# Chaetomium thermophilum 60S ribosomal protein L20 (CTHT_0056900)

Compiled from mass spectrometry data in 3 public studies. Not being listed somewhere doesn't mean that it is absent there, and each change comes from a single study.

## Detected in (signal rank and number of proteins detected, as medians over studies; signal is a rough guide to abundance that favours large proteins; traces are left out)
• cultured cells	rank 30 of 5000 (1 study)
• mycelium	rank 550 of 3700 (1 study)

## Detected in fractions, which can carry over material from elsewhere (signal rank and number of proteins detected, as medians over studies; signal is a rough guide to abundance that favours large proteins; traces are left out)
• cultured cells, high-molecular-weight SEC fractions	rank 51 of 3000 (1 study)